Title: VIT_19s0015g01090 (Uncharacterized protein) in Vitis vinifera

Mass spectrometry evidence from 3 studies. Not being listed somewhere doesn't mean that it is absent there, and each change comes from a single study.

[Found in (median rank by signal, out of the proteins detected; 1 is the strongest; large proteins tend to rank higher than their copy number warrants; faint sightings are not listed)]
  leaf (Vitis vinifera with Grapevine red blotch virus): #76 of 3000 (1 study)
  young leaf (Vitis vinifera with Grapevine red blotch virus): #74 of 2400 (1 study)
  young leaf: #84 of 2400 (1 study)
  leaf: #100 of 2900 (1 study)
  leaf petiole: #120 of 3900 (1 study)
  leaf petiole (Vitis vinifera with Grapevine red blotch virus): #170 of 4000 (1 study)
  berry mesocarp: #300 of 1400 (1 study)
  berry skin: #280 of 1000 (1 study)
  berry skin (Vitis vinifera with Vitis labrusca): #300 of 820 (1 study)
  berry skin (Vitis vinifera with Vitis berlandieri with Vitis riparia): #430 of 1000 (1 study)